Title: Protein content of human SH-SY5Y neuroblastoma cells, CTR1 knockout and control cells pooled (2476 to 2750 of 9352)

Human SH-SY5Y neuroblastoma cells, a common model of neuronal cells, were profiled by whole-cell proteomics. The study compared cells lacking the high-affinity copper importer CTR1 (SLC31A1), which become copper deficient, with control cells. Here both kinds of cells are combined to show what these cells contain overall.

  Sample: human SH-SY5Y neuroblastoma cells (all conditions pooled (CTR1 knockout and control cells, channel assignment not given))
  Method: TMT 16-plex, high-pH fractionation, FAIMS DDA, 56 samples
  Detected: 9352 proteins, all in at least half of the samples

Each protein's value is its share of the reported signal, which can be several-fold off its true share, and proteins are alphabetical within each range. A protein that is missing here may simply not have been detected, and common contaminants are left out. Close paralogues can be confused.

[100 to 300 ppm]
Iron-sulfur clusters transporter ABCB7, mitochondrial (ABCB7); ATP-binding cassette sub-family C member 4 (ABCC4); Abl interactor 1 (ABI1); Actin-binding LIM protein 1 (ABLIM1); Anaphase-promoting complex subunit 5 (ANAPC5); AP-1 complex subunit sigma-1A (AP1S1); Amyloid-beta precursor protein (APP); Serine/threonine-protein kinase A-Raf (ARAF); E3 ubiquitin-protein ligase ARIH1 (ARIH1); Autophagy-related protein 16-1 (ATG16L1); Calcium-transporting ATPase type 2C member 1 (ATP2C1); V-type proton ATPase subunit d 1 (ATP6V0D1).
V-type proton ATPase subunit D (ATP6V1D); V-type proton ATPase subunit G 1 (ATP6V1G1); Dehydrogenase/reductase SDR family member 6 (BDH2); RecQ-like DNA helicase BLM (BLM); Core-binding factor subunit beta (CBFB); Cleavage stimulation factor subunit 1 (CSTF1); Cleavage stimulation factor subunit 2 (CSTF2); C-terminal-binding protein 1 (CTBP1); DmX-like protein 2 (DMXL2); Aspartyl aminopeptidase (DNPEP); Dedicator of cytokinesis protein 4 (DOCK4); Echinoderm microtubule-associated protein-like 5 (EML5).
Endoplasmic reticulum-Golgi intermediate compartment protein 1 (ERGIC1); Exosome complex component RRP46 (EXOSC5); Exosome complex component RRP45 (EXOSC9); Phenylalanine--tRNA ligase alpha subunit (FARSA); FAST kinase domain-containing protein 2, mitochondrial (FASTKD2); Squalene synthase (FDFT1); Ferrochelatase, mitochondrial (FECH); UDP-glucose 4-epimerase (GALE); Golgi-associated PDZ and coiled-coil motif-containing protein (GOPC); Golgi reassembly-stacking protein 2 (GORASP2); Gephyrin (GPHN); GTP-binding protein 1 (GTPBP1).
Histone H1.2 (H1-2); Histone deacetylase 1 (HDAC1); Probable helicase with zinc finger domain (HELZ); Estradiol 17-beta-dehydrogenase 11 (HSD17B11); Integrator complex subunit 6 (INTS6); Lysine-specific demethylase 2A (KDM2A); DNA/RNA-binding protein KIN17 (KIN); Lethal(2) giant larvae protein homolog 1 (LLGL1); Leucyl-cystinyl aminopeptidase (LNPEP); U6 snRNA-associated Sm-like protein LSm7 (LSM7); Protein LTV1 homolog (LTV1); Acyl-protein thioesterase 1 (LYPLA1).
Dolichyl-diphosphooligosaccharide--protein glycosyltransferase subunit MAGT1 (MAGT1); Dual specificity mitogen-activated protein kinase kinase 2 (MAP2K2); Mitogen-activated protein kinase kinase kinase kinase 5 (MAP4K5); MAP7 domain-containing protein 1 (MAP7D1); Muscleblind-like protein 1 (MBNL1); Mediator of RNA polymerase II transcription subunit 14 (MED14); Methylthioribose-1-phosphate isomerase (MRI1); Large ribosomal subunit protein bL19m (MRPL19); Large ribosomal subunit protein bL9m (MRPL9); Small ribosomal subunit protein bS6m (MRPS6); Poly(A) RNA polymerase, mitochondrial (MTPAP); Proteasomal ATPase-associated factor 1 (PAAF1).
PAX3- and PAX7-binding protein 1 (PAXBP1); Ethanolamine-phosphate cytidylyltransferase (PCYT2); Perilipin-2 (PLIN2); Pyridoxal phosphate homeostasis protein (PLPBP); Protein PML (PML); Protein PRRC1 (PRRC1); Parathymosin (PTMS); Transcriptional regulator QRICH1 (QRICH1); Ras-related protein Rab-32 (RAB32); Rac GTPase-activating protein 1 (RACGAP1); RB1-inducible coiled-coil protein 1 (RB1CC1); RNA binding motif protein, X-linked-like-1 (RBMXL1).
U3 small nucleolar RNA-interacting protein 2 (RRP9); SAP30-binding protein (SAP30BP); Protein SDA1 homolog (SDAD1); 45 kDa calcium-binding protein (SDF4); Translocation protein SEC62 (SEC62); SH3 and PX domain-containing protein 2A (SH3PXD2A); Solute carrier family 12 member 2 (SLC12A2); Proton-coupled zinc antiporter SLC30A9, mitochondrial (SLC30A9); VPS10 domain-containing receptor SorCS1 (SORCS1); Serine/threonine-protein kinase 38-like (STK38L); Striatin-interacting protein 1 (STRIP1); Homeobox protein TGIF2LX (TGIF2LX).
Transmembrane emp24 domain-containing protein 4 (TMED4); Trafficking protein particle complex subunit 9 (TRAPPC9); Testis-specific Y-encoded-like protein 5 (TSPYL5); Thioredoxin domain-containing protein 9 (TXNDC9); Ubiquitin carboxyl-terminal hydrolase 34 (USP34); Vacuolar protein sorting-associated protein 16 homolog (VPS16); Actin nucleation-promoting factor WASL (WASL); tRNA (34-2'-O)-methyltransferase regulator WDR6 (WDR6); WD repeat-containing protein 70 (WDR70); Zinc finger CCCH domain-containing protein 7A (ZC3H7A); Zinc finger C3HC-type protein 1 (ZC3HC1).

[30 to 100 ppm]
Alpha- and gamma-adaptin-binding protein p34 (AAGAB); Angio-associated migratory cell protein (AAMP); Alanyl-tRNA editing protein Aarsd1 (AARSD1); Palmitoyl-protein thioesterase ABHD10, mitochondrial (ABHD10); Acyl-coenzyme A thioesterase 2, mitochondrial (ACOT2); Medium-chain acyl-CoA ligase ACSF2, mitochondrial (ACSF2); Long-chain-fatty-acid--CoA ligase 4 (ACSL4); Acireductone dioxygenase (ADI1); ATPase family gene 2 protein homolog B (AFG2B); Adenylate kinase 4, mitochondrial (AK4); A-kinase anchor protein 1, mitochondrial (AKAP1); RAC-alpha serine/threonine-protein kinase (AKT1); Succinate-semialdehyde dehydrogenase, mitochondrial (ALDH5A1); Serine/threonine-protein phosphatase 6 regulatory ankyrin repeat subunit B (ANKRD44); Anoctamin-6 (ANO6); Amyloid beta precursor like protein 2 (APLP2); Arfaptin-1 (ARFIP1); Rho guanine nucleotide exchange factor 12 (ARHGEF12); Rho guanine nucleotide exchange factor 40 (ARHGEF40); ADP-ribosylation factor-like protein 2 (ARL2); Cyclic AMP-dependent transcription factor ATF-2 (ATF2).
Phospholipid-transporting ATPase IA (ATP8A1); 2-oxoisovalerate dehydrogenase subunit beta, mitochondrial (BCKDHB); B-cell CLL/lymphoma 7 protein family member A (BCL7A); Breakpoint cluster region protein (BCR); Bromodomain-containing protein 3 (BRD3); F-actin-capping protein subunit alpha-2 (CAPZA2); Chromobox protein homolog 2 (CBX2); Coiled-coil domain-containing protein 137 (CCDC137); Coiled-coil domain-containing protein 50 (CCDC50); CD2 antigen cytoplasmic tail-binding protein 2 (CD2BP2); Protein CDV3 homolog (CDV3); Centrosome-associated protein CEP250 (CEP250); Chromodomain-helicase-DNA-binding protein 2 (CHD2); Serine/threonine-protein kinase Chk1 (CHEK1); Charged multivesicular body protein 7 (CHMP7); CDGSH iron-sulfur domain-containing protein 2 (CISD2); Cytoskeleton-associated protein 2 (CKAP2); RNA polymerase II subunit A C-terminal domain phosphatase (CTDP1); CTD small phosphatase-like protein 2 (CTDSPL2); Lysosomal protective protein (CTSA); Deoxycytidine kinase (DCK).
Serine/threonine-protein kinase DCLK1 (DCLK1); L-xylulose reductase (DCXR); Protein DDI1 homolog 2 (DDI2); 2,4-dienoyl-CoA reductase [(3E)-enoyl-CoA-producing], mitochondrial (DECR1); Deoxyhypusine synthase (DHPS); DnaJ homolog subfamily A member 3, mitochondrial (DNAJA3); DnaJ homolog subfamily C member 11 (DNAJC11); Dynein light chain 2, cytoplasmic (DYNLL2); Enoyl-CoA delta isomerase 2 (ECI2); Polycomb protein EED (EED); Egl nine homolog 1 (EGLN1); Peroxisomal bifunctional enzyme (EHHADH); Eukaryotic translation initiation factor 1A, X-chromosomal (EIF1AX); Translation initiation factor eIF2B subunit beta (EIF2B2); ER membrane protein complex subunit 2 (EMC2); General transcription and DNA repair factor IIH helicase subunit XPD (ERCC2); Exosome complex component MTR3 (EXOSC6); Protein FAM50A (FAM50A); FK506-binding protein 15 (FKBP15); Formin-binding protein 4 (FNBP4); FAD-dependent oxidoreductase domain-containing protein 1 (FOXRED1).
Glutamine synthetase (GLUL); Golgin subfamily A member 5 (GOLGA5); Glutamate-rich WD repeat-containing protein 1 (GRWD1); PTB domain-containing engulfment adapter protein 1 (GULP1); Hyaluronan mediated motility receptor (HMMR); Heme oxygenase 2 (HMOX2); NF-kappa-B essential modulator (IKBKG); Integrator complex subunit 7 (INTS7); Integrator complex subunit 8 (INTS8); Integrator complex subunit 9 (INTS9); Probable JmjC domain-containing histone demethylation protein 2C (JMJD1C); Kinesin-like protein KIF20A (KIF20A); Kinesin-like protein KIFC1 (KIFC1); Lysocardiolipin acyltransferase 1 (LCLAT1); Galectin-3-binding protein (LGALS3BP); LIM and cysteine-rich domains protein 1 (LMCD1); DISP complex protein LRCH3 (LRCH3); Microtubule-associated protein 1 light chain 3 beta (MAP1LC3B); Cell surface glycoprotein MUC18 (MCAM); Multiple PDZ domain protein (MPDZ); M-phase phosphoprotein 6 (MPHOSPH6).
Large ribosomal subunit protein bL17m (MRPL17); Large ribosomal subunit protein uL2m (MRPL2); Large ribosomal subunit protein uL4m (MRPL4); Large ribosomal subunit protein mL49 (MRPL49); Small ribosomal subunit protein mS26 (MRPS26); Translation initiation factor IF-2, mitochondrial (MTIF2); Phosphatidylinositol-3,5-bisphosphate 3-phosphatase MTMR6 (MTMR6); N-alpha-acetyltransferase 35, NatC auxiliary subunit (NAA35); Cytoplasmic protein NCK2 (NCK2); Nuclear receptor corepressor 2 (NCOR2); NADH dehydrogenase [ubiquinone] 1 alpha subcomplex subunit 12 (NDUFA12); NADH dehydrogenase [ubiquinone] 1 beta subcomplex subunit 11, mitochondrial (NDUFB11); NADH dehydrogenase [ubiquinone] iron-sulfur protein 7, mitochondrial (NDUFS7); Nuclear factor NF-kappa-B p105 subunit (NFKB1); Nuclear factor NF-kappa-B p100 subunit (NFKB2); Nucleoside diphosphate kinase, mitochondrial (NME4); Nucleolar MIF4G domain-containing protein 1 (NOM1); Nitric oxide synthase-interacting protein (NOSIP); Non-structural maintenance of chromosomes element 3 homolog (NSMCE3); Cancer-related nucleoside-triphosphatase (NTPCR); Kinetochore protein Nuf2 (NUF2).
FMR1-interacting protein NUFIP2 (NUFIP2); Nuclear pore glycoprotein p62 (NUP62); OTU domain-containing protein 7B (OTUD7B); Ubiquitin thioesterase otulin (OTULIN); Mitochondrial inner membrane protein OXA1L (OXA1L); Propionyl-CoA carboxylase beta chain, mitochondrial (PCCB); [Pyruvate dehydrogenase [acetyl-transferring]]-phosphatase 1, mitochondrial (PDP1); Phosphatidylinositol 4-kinase type 2-alpha (PI4K2A); Phosphatidylinositol-binding clathrin assembly protein (PICALM); Serine/threonine-protein kinase N1 (PKN1); Serine/threonine-protein kinase N2 (PKN2); 5'-3' exonuclease PLD3 (PLD3); DNA-directed RNA polymerase III subunit RPC3 (POLR3C); Peptidyl-prolyl cis-trans isomerase G (PPIG); Protein phosphatase 1 regulatory subunit 21 (PPP1R21); PRA1 family protein 2 (PRAF2); Lysosomal Pro-X carboxypeptidase (PRCP); Prostaglandin reductase 2 (PTGR2); Prothymosin alpha (PTMA); Putative peptidyl-tRNA hydrolase PTRHD1 (PTRHD1); KH domain-containing RNA-binding protein QKI (QKI).
Rab5 GDP/GTP exchange factor (RABGEF1); RNA-binding protein 3 (RBM3); RNA-binding motif, single-stranded-interacting protein 3 (RBMS3); RAD50-interacting protein 1 (RINT1); Ribonuclease H2 subunit A (RNASEH2A); E3 ubiquitin-protein ligase RNF123 (RNF123); Ribosome biogenesis regulatory protein homolog (RRS1); RUS family member 1 (RUSF1); Protein SCAF11 (SCAF11); SR-related and CTD-associated factor 4 (SCAF4); Splicing factor 3A subunit 2 (SF3A2); NAD-dependent protein deacetylase sirtuin-1 (SIRT1); SLAIN motif-containing protein 2 (SLAIN2); Mitochondrial dicarboxylate carrier (SLC25A10); High affinity cationic amino acid transporter 1 (SLC7A1); Pre-mRNA-splicing factor SLU7 (SLU7); Mothers against decapentaplegic homolog 4 (SMAD4); Nonsense-mediated mRNA decay factor SMG8 (SMG8); U2 small nuclear ribonucleoprotein B'' (SNRPB2); Small nuclear ribonucleoprotein F (SNRPF); Spastin (SPAST).
Signal peptidase complex subunit 2 (SPCS2); S1 RNA-binding domain-containing protein 1 (SRBD1); Splicing regulatory glutamine/lysine-rich protein 1 (SREK1); Serine/arginine-rich splicing factor 5 (SRSF5); Translocon-associated protein subunit alpha (SSR1); Serine/threonine-protein kinase 3 (STK3); SURP and G-patch domain-containing protein 1 (SUGP1); Surfeit locus protein 4 (SURF4); Synergin gamma (SYNRG); TBC1 domain family member 13 (TBC1D13); Transcription elongation factor A protein-like 4 (TCEAL4); Transcription factor 12 (TCF12); THO complex subunit 7 (THOC7); Mitochondrial import inner membrane translocase subunit Tim8 A (TIMM8A); Transmembrane 9 superfamily member 2 (TM9SF2); Thioredoxin-related transmembrane protein 2 (TMX2); Transformer-2 protein homolog alpha (TRA2A); Thymidylate synthase (TYMS); Ubiquitin-associated domain-containing protein 2 (UBAC2); Ubiquitin-conjugating enzyme E2 Q1 (UBE2Q1); Ubiquitin-conjugating enzyme E2 T (UBE2T).
Ubiquitin-conjugating enzyme E2 variant 2 (UBE2V2); UDP-glucose:glycoprotein glucosyltransferase 2 (UGGT2); Vam6/Vps39-like protein (VPS39); Vacuolar protein sorting-associated protein 41 homolog (VPS41); Pre-mRNA-splicing regulator WTAP (WTAP); YTH domain-containing protein 1 (YTHDC1); 14-3-3 protein beta/alpha (YWHAB); Zinc finger CCCH domain-containing protein 14 (ZC3H14); Zinc finger CCHC domain-containing protein 3 (ZCCHC3); Zinc finger CCHC domain-containing protein 8 (ZCCHC8); E3 ubiquitin-protein ligase ZNF598 (ZNF598); Zinc finger SWIM domain-containing protein 8 (ZSWIM8).